Title: PF3D7_1128100 (Prefoldin subunit 5, putative), Plasmodium falciparum

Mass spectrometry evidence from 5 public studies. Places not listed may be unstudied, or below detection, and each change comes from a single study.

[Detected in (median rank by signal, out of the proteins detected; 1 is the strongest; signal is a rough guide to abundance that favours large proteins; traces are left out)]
stage V gametocytes | #250 of 2300 (1 study)
cultured cells | #460 of 3800 (2 studies, 280 to 640)
gametocytes | #570 of 4300 (1 study)
asexual blood stage (Plasmodium falciparum with Homo sapiens) | #720 of 5900 (1 study)
cultured cells (Plasmodium falciparum with Homo sapiens) | #1300 of 2500 (1 study)